## Pcbp3 Poly(rC) binding protein 3, Rattus norvegicus [Q6AY48]

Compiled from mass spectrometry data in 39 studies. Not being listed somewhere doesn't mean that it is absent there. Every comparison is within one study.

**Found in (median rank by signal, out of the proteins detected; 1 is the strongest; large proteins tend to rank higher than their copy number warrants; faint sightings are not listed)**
INS-1E cells: rank 190 of 10000 (1 study)
PC12 cells: rank 220 of 3700 (2 studies, 190 to 240)
lung: rank 340 of 7600 (2 studies, 260 to 420)
cultured neuronal cells: rank 700 of 6300 (1 study)
skeletal muscle: rank 610 of 3400 (1 study)
testis: rank 730 of 4400 (2 studies, 80 to 1400)
cardiomyocytes: rank 800 of 4700 (2 studies, 630 to 960)
retina: rank 230 of 350 (1 study)
spermatids: rank 950 of 4200 (1 study)
spermatocytes: rank 1200 of 4300 (1 study)
trigeminal ganglion: rank 1300 of 4800 (1 study)
ovary: rank 960 of 2400 (1 study)
urine: rank 1000 of 1900 (1 study)
cerebral cortex: rank 1500 of 3900 (1 study)
heart primordium: rank 2200 of 7200 (1 study)
thymus: rank 1700 of 3800 (1 study)
primitive heart tube: rank 2600 of 7100 (1 study)
medial prefrontal cortex: rank 2200 of 4500 (1 study)
INS-1 cells: rank 2600 of 5000 (1 study)
heart left ventricle: rank 2300 of 3900 (1 study)
kidney: rank 3000 of 6500 (2 studies, 720 to 5400)
hippocampus: rank 2600 of 4800 (5 studies, 2100 to 3900)
neocortex: rank 2200 of 3300 (1 study)
heart: rank 2900 of 5500 (4 studies, 1400 to 4700)
brain: rank 3000 of 5700 (2 studies, 1800 to 4100)
left ventricle: rank 2900 of 5400 (1 study)
astrocytes: rank 2400 of 3700 (1 study)
medial amygdala: rank 2900 of 4500 (1 study)
right atrium: rank 3300 of 5700 (1 study)
left atrium: rank 3300 of 5600 (1 study)
right ventricle: rank 3300 of 5300 (1 study)
spinal cord: rank 3800 of 6700 (2 studies, 2800 to 4700)
neurointermediate lobe of pituitary: rank 4500 of 7800 (1 study)
nucleus accumbens: rank 4000 of 5900 (2 studies, 3000 to 4900)

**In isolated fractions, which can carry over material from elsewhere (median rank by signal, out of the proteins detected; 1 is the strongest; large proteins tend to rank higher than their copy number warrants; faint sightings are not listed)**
INS-1E cells, cytoplasm: rank 160 of 6800 (1 study)
INS-1E cells, membranes: rank 290 of 9300 (1 study)
INS-1E cells, nucleus: rank 320 of 9300 (1 study)
cultured neuronal cells, culture medium: rank 300 of 2900 (1 study)
forebrain, nucleus: rank 210 of 850 (1 study)

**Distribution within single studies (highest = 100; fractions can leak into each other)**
testis 100, lung 23, kidney 16, skeletal muscle 15
fractions of INS-1E cells: cytoplasm 100, nucleus 63, whole 62, membranes 46

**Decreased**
angiotumoroids of primary rat breast tumor cells co-cultured with adipose-derived microvascular fragments in low-attachment culture vs spheroids of rat adipose-derived microvascular fragments grown in low-attachment culture; angiotumoroid (tumor cells plus microvascular fragments) vs microvascular fragment spheroid: 1.7x (n=4)

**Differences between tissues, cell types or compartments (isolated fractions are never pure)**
Rattus norvegicus INS-1E cells; membrane fraction vs total lysate: 1.6x lower (n=3)
Rattus norvegicus; testis vs kidney: 6.2x higher (n=4)